== Canis lupus Ribosomal protein L5 (RPL5) ==

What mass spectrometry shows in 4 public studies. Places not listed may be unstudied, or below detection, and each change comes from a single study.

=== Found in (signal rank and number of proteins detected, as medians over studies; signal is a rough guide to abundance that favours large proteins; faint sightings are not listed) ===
  SI-6 cells (Canis lupus familiaris with Influenza A virus)  no. 150 of 1300 (1 study)
  MDCK cells (Canis lupus familiaris with Influenza A virus)  no. 160 of 1300 (1 study)

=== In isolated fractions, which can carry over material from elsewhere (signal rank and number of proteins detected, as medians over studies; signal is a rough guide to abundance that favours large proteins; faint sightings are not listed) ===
  dog uterine stromal cells, extracellular vesicles  no. 320 of 2200 (1 study)
  distal colon, mucus  no. 690 of 3600 (1 study)
  cecum, mucus  no. 700 of 2700 (1 study)

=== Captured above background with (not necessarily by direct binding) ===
  Pals1-APEX2-EGFP (0 min) vs NES-APEX2 control — streptavidin pull-downs of APEX2 proximity-labelled proteins from MDCK-II cells — 2.2× (n=4)